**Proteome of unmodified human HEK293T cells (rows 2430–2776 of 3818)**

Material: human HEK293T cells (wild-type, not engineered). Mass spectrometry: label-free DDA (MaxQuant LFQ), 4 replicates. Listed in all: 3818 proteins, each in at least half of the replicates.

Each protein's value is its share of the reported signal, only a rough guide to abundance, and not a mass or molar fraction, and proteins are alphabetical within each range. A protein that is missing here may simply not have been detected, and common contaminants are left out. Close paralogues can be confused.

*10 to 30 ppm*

| Gene name | Name |
| --- | --- |
| AASS | Alpha-aminoadipic semialdehyde synthase, mitochondrial |
| AATF | Protein AATF |
| ABI2 | Abl interactor 2 |
| ABRAXAS2 | BRISC complex subunit Abraxas 2 |
| ACAA1 | 3-ketoacyl-CoA thiolase, peroxisomal |
| ACAD11 | Acyl-CoA dehydrogenase family member 11 |
| ACTR10 | Actin-related protein 10 |
| ADD3 | Gamma-adducin |
| ADPGK | ADP-dependent glucokinase |
| AGFG1 | Arf-GAP domain and FG repeat-containing protein 1 |
| AKT1S1 | Proline-rich AKT1 substrate 1 |
| ANKRD17 | Ankyrin repeat domain-containing protein 17 |
| ANXA1 | Annexin A1 |
| APOO | MICOS complex subunit MIC26 |
| ARF6 | ADP-ribosylation factor 6 |
| ARFGAP1 | ADP-ribosylation factor GTPase-activating protein 1 |
| ARID3B | AT-rich interactive domain-containing protein 3B |
| ARMC1 | Armadillo repeat-containing protein 1 |
| ARMC6 | Armadillo repeat-containing protein 6 |
| ARPC5L | Actin-related protein 2/3 complex subunit 5-like protein |
| AS3MT | Arsenite methyltransferase |
| ASMTL | Probable bifunctional dTTP/UTP pyrophosphatase/methyltransferase protein |
| ASPH | Aspartyl/asparaginyl beta-hydroxylase |
| ASPSCR1 | Tether containing UBX domain for GLUT4 |
| ATG4B | Cysteine protease ATG4B |
| ATP1B1 | Sodium/potassium-transporting ATPase subunit beta-1 |
| ATP2B1 | Plasma membrane calcium-transporting ATPase 1 |
| ATPAF1 | ATP synthase mitochondrial F1 complex assembly factor 1 |
| ATRX | Transcriptional regulator ATRX |
| BABAM1 | BRISC and BRCA1-A complex member 1 |
| BABAM2 | BRISC and BRCA1-A complex member 2 |
| BCKDHA | 2-oxoisovalerate dehydrogenase subunit alpha, mitochondrial |
| BCS1L | Mitochondrial chaperone BCS1 |
| BLM | RecQ-like DNA helicase BLM |
| BLOC1S2 | Biogenesis of lysosome-related organelles complex 1 subunit 2 |
| BPHL | Serine hydrolase BPHL |
| BPTF | Nucleosome-remodeling factor subunit BPTF |
| BRK1 | Protein BRICK1 |
| BROX | BRO1 domain-containing protein BROX |
| C11orf54 | Ester hydrolase C11orf54 |
| CAMK2G | Calcium/calmodulin-dependent protein kinase type II subunit gamma |
| CCDC43 | Coiled-coil domain-containing protein 43 |
| CCDC97 | Coiled-coil domain-containing protein 97 |
| CCNA2 | Cyclin-A2 |
| CCNK | Cyclin-K |
| CD2AP | CD2-associated protein |
| CDC123 | Translation initiation factor eIF2 assembly protein |
| CDC40 | Pre-mRNA-processing factor 17 |
| CDH2 | Cadherin-2 |
| CDK12 | Cyclin-dependent kinase 12 |
| CDK9 | Cyclin-dependent kinase 9 |
| CHAF1A | Chromatin assembly factor 1 subunit A |
| CHD8 | Chromodomain-helicase-DNA-binding protein 8 |
| CKS2 | Cyclin-dependent kinases regulatory subunit 2 |
| CMSS1 | Protein CMSS1 |
| CNOT2 | CCR4-NOT transcription complex subunit 2 |
| CNPY3 | Protein canopy homolog 3 |
| CTCF | Transcriptional repressor CTCF |
| CTSC | Dipeptidyl peptidase 1 |
| CUSTOS | Protein CUSTOS |
| CWC22 | Pre-mRNA-splicing factor CWC22 homolog |
| CXADR | Coxsackievirus and adenovirus receptor |
| CYB5B | Cytochrome b5 type B |
| CYB5R1 | NADH-cytochrome b5 reductase 1 |
| CYFIP2 | Cytoplasmic FMR1-interacting protein 2 |
| DCAF1 | DDB1- and CUL4-associated factor 1 |
| DCAF13 | DDB1- and CUL4-associated factor 13 |
| DCAKD | Dephospho-CoA kinase domain-containing protein |
| DDAH2 | Putative hydrolase DDAH2 |
| DHCR24 | Delta(24)-sterol reductase |
| DHRS4 | Dehydrogenase/reductase SDR family member 4 |
| DHX57 | Putative ATP-dependent RNA helicase DHX57 |
| DIMT1 | Dimethyladenosine transferase |
| DLG1 | Disks large homolog 1 |
| DNAJC10 | DnaJ homolog subfamily C member 10 |
| DPH5 | Diphthine methyl ester synthase |
| DPYSL4 | Dihydropyrimidinase-related protein 4 |
| DRAP1 | Dr1-associated corepressor |
| EIF1AD | Probable RNA-binding protein EIF1AD |
| EIF2B4 | Translation initiation factor eIF2B subunit delta |
| EIF4G3 | Eukaryotic translation initiation factor 4 gamma 3 |
| ELP3 | Elongator complex protein 3 |
| EMC8 | ER membrane protein complex subunit 8 |
| EML2 | Echinoderm microtubule-associated protein-like 2 |
| EP300 | Histone acetyltransferase p300 |
| EPN1 | Epsin-1 |
| ERC1 | ELKS/Rab6-interacting/CAST family member 1 |
| ERGIC1 | Endoplasmic reticulum-Golgi intermediate compartment protein 1 |
| ERLIN1 | Erlin-1 |
| EXOC7 | Exocyst complex component 7 |
| EXOC8 | Exocyst complex component 8 |
| EXOSC1 | Exosome complex component CSL4 |
| F11R | Junctional adhesion molecule A |
| FAR1 | Fatty acyl-CoA reductase 1 |
| FECH | Ferrochelatase, mitochondrial |
| FHOD1 | FH1/FH2 domain-containing protein 1 |
| FNTA | Protein farnesyltransferase/geranylgeranyltransferase type-1 subunit alpha |
| GBA1 | Lysosomal acid glucosylceramidase |
| GCA | Grancalcin |
| GEMIN6 | Gem-associated protein 6 |
| GFUS | GDP-L-fucose synthase |
| GGPS1 | Geranylgeranyl pyrophosphate synthase |
| GINS2 | DNA replication complex GINS protein PSF2 |
| GLTP | Glycolipid transfer protein |
| GMNN | Geminin |
| GMPR2 | GMP reductase 2 |
| GPN1 | GPN-loop GTPase 1 |
| GRIPAP1 | GRIP1-associated protein 1 |
| GTF2B | Transcription initiation factor IIB |
| GUK1 | Guanylate kinase |
| H0YC42 | Tumor protein D52 |
| H1-0 | Histone H1.0 |
| H2AX | Histone H2AX |
| HAUS6 | HAUS augmin-like complex subunit 6 |
| HDDC3 | Guanosine-3',5'-bis(diphosphate) 3'-pyrophosphohydrolase MESH1 |
| HDHD2 | Haloacid dehalogenase-like hydrolase domain-containing protein 2 |
| HEXIM1 | Protein HEXIM1 |
| HM13 | Signal peptide peptidase |
| HMGCL | Hydroxymethylglutaryl-CoA lyase, mitochondrial |
| HOOK1 | Protein Hook homolog 1 |
| HSDL1 | Inactive hydroxysteroid dehydrogenase-like protein 1 |
| HSPE1-MOB4 | 10 kDa heat shock protein, mitochondrial |
| IRF2BP1 | Interferon regulatory factor 2-binding protein 1 |
| IRF3 | Interferon regulatory factor 3 |
| ISY1 | Pre-mRNA-splicing factor ISY1 homolog |
| JAGN1 | Protein jagunal homolog 1 |
| KIF1A | Kinesin-like protein KIF1A |
| KIFC1 | Kinesin-like protein KIFC1 |
| KLC2 | Kinesin light chain 2 |
| KRR1 | KRR1 small subunit processome component homolog |
| KRT8 | Keratin, type II cytoskeletal 8 |
| LEO1 | RNA polymerase-associated protein LEO1 |
| LGALS1 | Galectin-1 |
| LGALSL | Galectin-related protein |
| LLPH | Protein LLP homolog |
| LPCAT1 | Lysophosphatidylcholine acyltransferase 1 |
| LRATD2 | Protein LRATD2 |
| LYN | Tyrosine-protein kinase Lyn |
| MAK16 | Protein MAK16 homolog |
| MARK2 | Serine/threonine-protein kinase MARK2 |
| MCRIP1 | Mapk-regulated corepressor-interacting protein 1 |
| MECR | Enoyl-[acyl-carrier-protein] reductase, mitochondrial |
| METTL3 | N(6)-adenosine-methyltransferase catalytic subunit METTL3 |
| MGME1 | Mitochondrial genome maintenance exonuclease 1 |
| MICALL1 | MICAL-like protein 1 |
| MID1 | E3 ubiquitin-protein ligase Midline-1 |
| MKRN2 | E3 ubiquitin-protein ligase makorin-2 |
| MORF4L2 | Mortality factor 4-like protein 2 |
| MPRIP | Myosin phosphatase Rho-interacting protein |
| MRPL1 | Large ribosomal subunit protein uL1m |
| MRPL10 | Large ribosomal subunit protein uL10m |
| MRPL16 | Large ribosomal subunit protein uL16m |
| MRPL21 | Large ribosomal subunit protein bL21m |
| MRPL3 | Large ribosomal subunit protein uL3m |
| MRPL43 | Large ribosomal subunit protein mL43 |
| MRPL47 | Large ribosomal subunit protein uL29m |
| MRPL9 | Large ribosomal subunit protein bL9m |
| MRPS16 | Small ribosomal subunit protein bS16m |
| MRPS18B | Small ribosomal subunit protein mS40 |
| MRPS25 | Small ribosomal subunit protein mS25 |
| MRPS26 | Small ribosomal subunit protein mS26 |
| MT-ATP8 | ATP synthase F(0) complex subunit 8 |
| MT1X/MT1G/MT2A/… | Metallothionein-1X |
| MTR | Methionine synthase |
| NADK2 | NAD kinase 2, mitochondrial |
| NAPG | Gamma-soluble NSF attachment protein |
| NDC80 | Kinetochore protein NDC80 homolog |
| NDUFA12 | NADH dehydrogenase [ubiquinone] 1 alpha subcomplex subunit 12 |
| NDUFA7 | NADH dehydrogenase [ubiquinone] 1 alpha subcomplex subunit 7 |
| NDUFB11 | NADH dehydrogenase [ubiquinone] 1 beta subcomplex subunit 11, mitochondrial |
| NDUFC2/NDUFC2-KCTD14 | NADH dehydrogenase [ubiquinone] 1 subunit C2 |
| NDUFS4 | NADH dehydrogenase [ubiquinone] iron-sulfur protein 4, mitochondrial |
| NDUFS7 | NADH dehydrogenase [ubiquinone] iron-sulfur protein 7, mitochondrial |
| NDUFS8 | NADH dehydrogenase [ubiquinone] iron-sulfur protein 8, mitochondrial |
| NECAP2 | Adaptin ear-binding coat-associated protein 2 |
| NEFL | Neurofilament light polypeptide |
| NELFE | Negative elongation factor E |
| NFS1 | Cysteine desulfurase |
| NGDN | Neuroguidin |
| NIBAN2 | Protein Niban 2 |
| NIPSNAP2 | Protein NipSnap homolog 2 |
| NKAP | NF-kappa-B-activating protein |
| NLE1 | Notchless protein homolog 1 |
| NME7 | Nucleoside diphosphate kinase homolog 7 |
| NOL10 | Nucleolar protein 10 |
| NOP14 | Nucleolar protein 14 |
| NPTN | Neuroplastin |
| NR2F2 | COUP transcription factor 2 |
| NRBP1 | Nuclear receptor-binding protein |
| NSD2 | Histone-lysine N-methyltransferase NSD2 |
| NUB1 | NEDD8 ultimate buster 1 |
| NUBP1 | Cytosolic Fe-S cluster assembly factor NUBP1 |
| NUBP2 | Cytosolic Fe-S cluster assembly factor NUBP2 |
| NUCB1 | Nucleobindin-1 |
| NUDT15 | Nucleotide triphosphate diphosphatase NUDT15 |
| NXN | Nucleoredoxin |
| OCRL | Inositol polyphosphate 5-phosphatase OCRL |
| ORC2 | Origin recognition complex subunit 2 |
| OSBPL9 | Oxysterol-binding protein-related protein 9 |
| PAAF1 | Proteasomal ATPase-associated factor 1 |
| PAIP1 | Polyadenylate-binding protein-interacting protein 1 |
| PARN | Poly(A)-specific ribonuclease PARN |
| PAXBP1 | PAX3- and PAX7-binding protein 1 |
| PC | Pyruvate carboxylase, mitochondrial |
| PDCD2L | Programmed cell death protein 2-like |
| PDE6D | Retinal rod rhodopsin-sensitive cGMP 3',5'-cyclic phosphodiesterase subunit delta |
| PDLIM7 | PDZ and LIM domain protein 7 |
| PDXK | Pyridoxal kinase |
| PEX14 | Peroxisomal membrane protein PEX14 |
| PEX19/DCAF8 | Peroxisomal biogenesis factor 19 |
| PHF3 | PHD finger protein 3 |
| PITHD1 | PITH domain-containing protein 1 |
| PKP2 | Plakophilin-2 |
| PMM2 | Phosphomannomutase 2 |
| POGLUT3 | Protein O-glucosyltransferase 3 |
| POLD3 | DNA polymerase delta subunit 3 |
| POLR1A | DNA-directed RNA polymerase I subunit RPA1 |
| POLR1G | DNA-directed RNA polymerase I subunit RPA34 |
| POLR2G | DNA-directed RNA polymerase II subunit RPB7 |
| POLR3D | DNA-directed RNA polymerase III subunit RPC4 |
| POLRMT | DNA-directed RNA polymerase, mitochondrial |
| POP1 | Ribonucleases P/MRP protein subunit POP1 |
| POTEE/POTEF | POTE ankyrin domain family member E |
| POU2F1 | POU domain, class 2, transcription factor 1 |
| PPHLN1 | Periphilin-1 |
| PPIE | Peptidyl-prolyl cis-trans isomerase E |
| PPIL3 | Peptidyl-prolyl cis-trans isomerase-like 3 |
| PPP1R10 | Serine/threonine-protein phosphatase 1 regulatory subunit 10 |
| PPP4R2 | Serine/threonine-protein phosphatase 4 regulatory subunit 2 |
| PRCP | Lysosomal Pro-X carboxypeptidase |
| PREB | Guanine nucleotide-exchange factor SEC12 |
| PREPL | Prolyl endopeptidase-like |
| PRKAA2 | 5'-AMP-activated protein kinase catalytic subunit alpha-2 |
| PRKCI | Protein kinase C iota type |
| PRXL2A | Peroxiredoxin-like 2A |
| PTBP2 | Polypyrimidine tract-binding protein 2 |
| PTER | N-acetyltaurine hydrolase |
| PTGFRN | Prostaglandin F2 receptor negative regulator |
| PTK7 | Inactive tyrosine-protein kinase 7 |
| PTP4A2 | Protein tyrosine phosphatase type IVA 2 |
| PTPN23 | Tyrosine-protein phosphatase non-receptor type 23 |
| PTPRF | Receptor-type tyrosine-protein phosphatase F |
| PURA | Transcriptional activator protein Pur-alpha |
| QTRT1 | Queuine tRNA-ribosyltransferase catalytic subunit 1 |
| RAB11FIP1 | Rab11 family-interacting protein 1 |
| RAB4A | Ras-related protein Rab-4A |
| RAB5B | Ras-related protein Rab-5B |
| RABEP1 | Rab GTPase-binding effector protein 1 |
| RABGAP1 | Rab GTPase-activating protein 1 |
| RABGGTA | Geranylgeranyl transferase type-2 subunit alpha |
| RABGGTB | Geranylgeranyl transferase type-2 subunit beta |
| RAD23A | UV excision repair protein RAD23 homolog A |
| RANBP9 | Ran-binding protein 9 |
| RBBP5 | Retinoblastoma-binding protein 5 |
| RBBP6 | E3 ubiquitin-protein ligase RBBP6 |
| RBP1 | Retinol-binding protein 1 |
| RCL1 | RNA 3'-terminal phosphate cyclase-like protein |
| RECQL5 | ATP-dependent DNA helicase Q5 |
| REEP5 | Receptor expression-enhancing protein 5 |
| REPS1 | RalBP1-associated Eps domain-containing protein 1 |
| REXO2 | Oligoribonuclease, mitochondrial |
| RING1 | E3 ubiquitin-protein ligase RING1 |
| RNF114 | E3 ubiquitin-protein ligase RNF114 |
| RNMT | mRNA cap guanine-N(7) methyltransferase |
| ROMO1 | Reactive oxygen species modulator 1 |
| RPIA | Ribose-5-phosphate isomerase |
| RRP8 | Ribosomal RNA-processing protein 8 |
| RTF2 | Replication termination factor 2 |
| RWDD1 | RWD domain-containing protein 1 |
| SAP30BP | SAP30-binding protein |
| SARS2 | Serine--tRNA ligase, mitochondrial |
| SCAF1 | Splicing factor, arginine/serine-rich 19 |
| SCD | Stearoyl-CoA desaturase |
| SCPEP1 | Retinoid-inducible serine carboxypeptidase |
| SCYL2 | SCY1-like protein 2 |
| SDE2 | Splicing regulator SDE2 |
| SDF4 | 45 kDa calcium-binding protein |
| SEC23B | Protein transport protein Sec23B |
| SERPINB1 | Leukocyte elastase inhibitor |
| SETD3 | Actin-histidine N-methyltransferase |
| SHPK | Sedoheptulokinase |
| SHTN1 | Shootin-1 |
| SLAIN1 | SLAIN motif-containing protein 1 |
| SLC25A10 | Mitochondrial dicarboxylate carrier |
| SLC4A7 | Sodium bicarbonate cotransporter 3 |
| SMAP1 | Stromal membrane-associated protein 1 |
| SMARCD1 | SWI/SNF-related matrix-associated actin-dependent regulator of chromatin subfamily D member 1 |
| SMC6 | Structural maintenance of chromosomes protein 6 |
| SMG1 | Serine/threonine-protein kinase SMG1 |
| SNTB2 | Beta-2-syntrophin |
| SPAST | Spastin |
| SPDL1 | Protein Spindly |
| SPTLC1 | Serine palmitoyltransferase 1 |
| SRC | Proto-oncogene tyrosine-protein kinase Src |
| STK4 | Serine/threonine-protein kinase 4 |
| STRN4 | Striatin-4 |
| STXBP2 | Syntaxin-binding protein 2 |
| SUPT4H1 | Transcription elongation factor SPT4 |
| SWAP70 | Switch-associated protein 70 |
| SZRD1 | SUZ RNA-binding domain-containing |
| TAB1 | TGF-beta-activated kinase 1 and MAP3K7-binding protein 1 |
| TACC3 | Transforming acidic coiled-coil-containing protein 3 |
| TBC1D10B | TBC1 domain family member 10B |
| TBC1D13 | TBC1 domain family member 13 |
| TBC1D9B | TBC1 domain family member 9B |
| TCAF1 | TRPM8 channel-associated factor 1 |
| THOC5 | THO complex subunit 5 |
| THUMPD3 | tRNA (guanine(6)-N(2))-methyltransferase THUMP3 |
| TIGAR | Fructose-2,6-bisphosphatase TIGAR |
| TIMM10 | Mitochondrial import inner membrane translocase subunit Tim10 |
| TM9SF2 | Transmembrane 9 superfamily member 2 |
| TM9SF4 | Transmembrane 9 superfamily member 4 |
| TMED5 | Transmembrane emp24 domain-containing protein 5 |
| TMEM11 | Transmembrane protein 11, mitochondrial |
| TMEM263 | Transmembrane protein 263 |
| TRMT1 | tRNA (guanine(26)-N(2))-dimethyltransferase |
| TRRAP | Transformation/transcription domain-associated protein |
| TSC22D3 | TSC22 domain family protein 3 |
| TSPAN6 | Tetraspanin-6 |
| TUBB3 | Tubulin beta-3 chain |
| TUBGCP3 | Gamma-tubulin complex component 3 |
| UBAP2 | Ubiquitin-associated protein 2 |
| UBE2E2/UBE2E3 | Ubiquitin-conjugating enzyme E2 E2 |
| UBE2V1 | Ubiquitin-conjugating enzyme E2 variant 1 |
| UBE3C | Ubiquitin-protein ligase E3C |
| UBR7 | Putative E3 ubiquitin-protein ligase UBR7 |
| UBXN4 | UBX domain-containing protein 4 |
| UQCC2 | Ubiquinol-cytochrome c reductase complex assembly factor 2 |
| USP11 | Ubiquitin carboxyl-terminal hydrolase 11 |
| USP47 | Ubiquitin carboxyl-terminal hydrolase 47 |
| USP48 | Ubiquitin carboxyl-terminal hydrolase 48 |
| VAC14 | Protein VAC14 homolog |
| VAMP8 | Vesicle-associated membrane protein 8 |
| VPS4B | Vacuolar protein sorting-associated protein 4B |
| WAPL | Wings apart-like protein homolog |
| WDR11 | WD repeat-containing protein 11 |
| WDR33 | pre-mRNA 3' end processing protein WDR33 |
| WDR4 | tRNA (guanine-N(7)-)-methyltransferase non-catalytic subunit WDR4 |
| WDR54 | WD repeat-containing protein 54 |
| YAP1 | Transcriptional coactivator YAP1 |
| ZC3H13 | Zinc finger CCCH domain-containing protein 13 |
| ZC3H18 | Zinc finger CCCH domain-containing protein 18 |
| ZMAT2 | Zinc finger matrin-type protein 2 |
| ZNF280C | Zinc finger protein 280C |
| ZNF346 | Zinc finger protein 346 |
| ZNF598 | E3 ubiquitin-protein ligase ZNF598 |
| ZNF768 | Zinc finger protein 768 |